# At2g29340 Tropinone reductase homolog At2g29340 in Arabidopsis thaliana

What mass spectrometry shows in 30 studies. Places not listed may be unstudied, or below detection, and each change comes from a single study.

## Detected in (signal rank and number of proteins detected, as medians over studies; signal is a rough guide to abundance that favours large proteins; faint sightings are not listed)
leaf epidermis | no. 350 of 3700 (1 study)
leaf epidermis (Arabidopsis thaliana with Fusarium graminearum) | no. 410 of 3600 (1 study)
whole plant | no. 1200 of 4600 (5 studies, 780 to 4300)
seedling (Arabidopsis thaliana with Actinacidiphila bryophytorum) | no. 960 of 2400 (1 study)
seedling (Arabidopsis thaliana with Actinacidiphila cocklensis) | no. 980 of 2400 (1 study)
seedling | no. 1600 of 4500 (14 studies, middle half 1300 to 2000)
seed | no. 2100 of 7800 (1 study)
shoot | no. 2100 of 5200 (4 studies, 1600 to 2400)
leaf | no. 1600 of 2800 (5 studies, 1200 to 1800)
dry seed | no. 2000 of 2800 (1 study)

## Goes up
leaves of 5-week-old Arabidopsis thaliana Col-0 plants | 8 h high light vs normal light | 1.9x (n=4)
seeds of Arabidopsis thaliana accession Cvi-0 vs seeds of Arabidopsis thaliana accession Col-0 | Cvi-0 vs Col-0, imbibed seeds, monosomal fraction | 5x (n=3)
seeds of Arabidopsis thaliana accession Cvi-0 vs seeds of Arabidopsis thaliana accession Col-0 | Cvi-0 vs Col-0, imbibed seeds, polysomal fraction | 5.5x (n=3)
seedlings of Arabidopsis thaliana Col-0 | gun1-101 clpc1 double mutant (20 days) vs wild type (11 days) | 1.8x (n=3)
seedlings of Arabidopsis thaliana Col-0 | 150 mM NaCl for 2 days vs untreated, in Col-0 | 2.9x (n=3)
whole Arabidopsis thaliana plants | var1-1 mutant vs wild type, under cold stress at 12 °C | 2.7x (n=3)
Arabidopsis thaliana plants | carbon starvation vs control with carbon, in atg8 nine-gene mutant | 1.6x (n=4)

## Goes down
Arabidopsis thaliana Col-0 plants | nitrogen starvation vs control with nitrogen | 2.4x (n=4)
Arabidopsis thaliana plants | nitrogen starvation vs control with nitrogen, in atg8 nine-gene mutant | 1.5x (n=4)